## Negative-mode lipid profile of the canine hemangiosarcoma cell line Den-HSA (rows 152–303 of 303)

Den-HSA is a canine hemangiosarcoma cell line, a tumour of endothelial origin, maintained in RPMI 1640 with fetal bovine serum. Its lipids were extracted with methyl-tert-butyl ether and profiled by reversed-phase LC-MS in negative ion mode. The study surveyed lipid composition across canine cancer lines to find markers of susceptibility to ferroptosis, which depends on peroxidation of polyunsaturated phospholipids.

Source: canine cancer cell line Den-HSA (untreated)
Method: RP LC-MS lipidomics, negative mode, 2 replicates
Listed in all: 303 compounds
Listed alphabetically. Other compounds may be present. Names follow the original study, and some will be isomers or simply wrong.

Name	Seen in
PE 18:0_18:2	2/2
PE 18:0_20:1	2/2
PE 18:0_20:2	2/2
PE 18:0_20:4	2/2
PE 18:0_20:5	2/2
PE 18:0_22:4	2/2
PE 18:0_22:5	2/2
PE 18:0_22:6	2/2
PE 18:0_24:4	2/2
PE 18:0_24:5 (tentative)	2/2
PE 18:1/18:1	2/2
PE 18:1_18:2	2/2
PE 18:1_19:0	2/2
PE 18:1_20:1	2/2
PE 18:1_20:4	2/2
PE 18:1_20:5	2/2
PE 18:1_22:0	2/2
PE 18:1_22:1	2/2
PE 18:1_22:6	2/2
PE 18:1_24:0	2/2
PE 18:1_24:1	2/2
PE 18:2_24:0	2/2
PE 18:2_24:1	2/2
PE 19:0_20:2	2/2
PE 20:0_20:4	2/2
PE 20:3_24:0	2/2
PE 20:4_22:0	2/2
PE 20:4_24:0	2/2
PE 20:4_24:1	2/2
PE O-16:0/16:0	2/2
PE O-16:0/18:1	2/2
PE O-16:0/20:2	2/2
PE O-16:1/16:0	2/2
PE O-16:1/16:1	2/2
PE O-16:1/18:1	2/2
PE O-18:0/16:0	2/2
PE O-18:0/20:2	2/2
PE O-18:0/20:3	2/2
PE O-18:0/22:2	2/2
PE O-18:1/16:0	2/2
PE O-18:1/18:1	2/2
PE O-18:1/20:0	2/2
PE O-18:1/20:1	2/2
PE O-18:1/20:2	2/2
PE O-18:1/22:0	2/2
PE O-18:1/22:1	2/2
PE O-18:1/22:2	2/2
PE O-18:1/22:4	2/2
PE O-20:1/16:0	2/2
PE O-20:1/22:4	2/2
PE O-22:1/20:4	2/2
PE P-16:0/17:1	2/2
PE P-16:0/20:4	2/2
PE P-16:0/20:5	2/2
PE P-16:0/22:4	2/2
PE P-16:1/20:4	2/2
PE P-18:0/17:0	2/2
PE P-18:0/17:1	2/2
PE P-18:0/19:1	2/2
PE P-18:0/20:4	2/2
PE P-18:0/20:5	2/2
PE P-18:0/22:5	2/2
PE P-18:1/16:1	2/2
PE P-18:1/18:1	2/2
PE P-18:1/18:2	2/2
PE P-18:1/20:2	2/2
PE P-18:1/20:4	2/2
PE P-18:1/20:5	2/2
PE P-18:1/22:2	1/2
PE P-18:1/22:4	2/2
PE P-18:1/22:5	2/2
PE P-18:1/22:6	2/2
PE P-20:0/20:4	2/2
PE P-20:0/22:6	2/2
PE P-20:1/22:1	2/2
PE P-20:1/22:2	2/2
PE P-20:1/22:5	2/2
PE P-22:1/20:4	2/2
PG 14:0_18:1	2/2
PG 15:0_18:1	2/2
PG 16:0/16:0	2/2
PG 16:0_18:1	2/2
PG 16:0_20:4	2/2
PG 16:0_22:6	2/2
PG 16:1_22:6	2/2
PG 17:0_18:1	2/2
PG 18:1/18:1	2/2
PG 18:1_18:2	2/2
PG 18:1_22:5	2/2
PG 18:2_22:6	2/2
PG 20:3_22:6	2/2
PG 20:4_22:6	2/2
PG 20:5_22:6	2/2
PG 22:6_22:6	2/2
PI 16:0_18:1	2/2
PI 16:0_20:4	2/2
PI 16:0_22:6	2/2
PI 16:0_24:4	2/2
PI 16:1_18:1	2/2
PI 16:1_20:4	2/2
PI 17:0_20:4	2/2
PI 17:1_20:4	2/2
PI 18:0_18:1	2/2
PI 18:0_18:2	2/2
PI 18:0_20:4	2/2
PI 18:0_22:4	2/2
PI 18:0_22:6	2/2
PI 18:1_18:1	2/2
PI 18:1_20:2	2/2
PI 18:1_20:3	2/2
PI 18:1_20:4	2/2
PI 18:1_20:5	2/2
PI 18:1_22:5	2/2
PI 18:1_22:6	2/2
PI 20:4_20:4	1/2
PI O-18:1_20:4	2/2
PS 16:0_16:1	2/2
PS 16:0_20:3	2/2
PS 16:0_20:4	2/2
PS 16:1_17:0	1/2
PS 16:1_18:1	2/2
PS 16:1_19:1	2/2
PS 17:1_18:0	2/2
PS 18:0_18:1	2/2
PS 18:0_20:1	2/2
PS 18:0_20:2	2/2
PS 18:0_20:3	2/2
PS 18:0_22:4	2/2
PS 18:1_18:1	2/2
PS 18:1_18:2	2/2
PS 18:1_18:4	2/2
PS 18:1_19:1	2/2
PS 18:1_20:4	2/2
PS 18:1_22:0	2/2
PS 18:1_22:1	2/2
PS 18:1_24:0	2/2
PS 18:1_24:1	2/2
PS 18:2_20:3	2/2
PS 19:1_20:4 (tentative)	2/2
PS 20:1_20:2	2/2
PS 20:3_20:3	2/2
PS 20:3_20:4	2/2
PS 20:3_22:6	2/2
PS 20:4_24:1	2/2
PS O-16:1_20:4	2/2
PS O-18:1_16:1	2/2
PS O-18:1_18:1	2/2
PS O-18:1_20:4	2/2
PS P-18:1_16:1	2/2
PS P-18:1_18:1	2/2
PS P-18:1_20:4	2/2
Stearic acid	2/2